Title: acpP (Acyl carrier protein), Citrobacter rodentium [D2TTS8]

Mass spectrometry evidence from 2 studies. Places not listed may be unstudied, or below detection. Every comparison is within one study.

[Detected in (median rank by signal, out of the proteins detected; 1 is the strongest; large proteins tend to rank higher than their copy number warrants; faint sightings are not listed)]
• colon epithelium (Mus musculus with Citrobacter rodentium)	no. 3900 of 6300 (1 study)

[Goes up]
• wild-type C. rodentium-attached cells (6 dpi) vs uninfected — EpCAM+ colonic epithelial cells sorted from distal colon of C57BL/6 mice — 23× (n=3)
• CRM12 C. rodentium-attached cells (6 dpi) vs uninfected — EpCAM+ colonic epithelial cells sorted from distal colon of C57BL/6 mice — 6.3× (n=3)
• C. rodentium-attached vs non-attached cells, wild-type infection at 6 dpi — EpCAM+ colonic epithelial cells sorted from distal colon of C57BL/6 mice — 11× (n=3)
• C. rodentium-attached vs non-attached cells, CRM12 infection at 6 dpi — EpCAM+ colonic epithelial cells sorted from distal colon of C57BL/6 mice — 3.6× (n=3)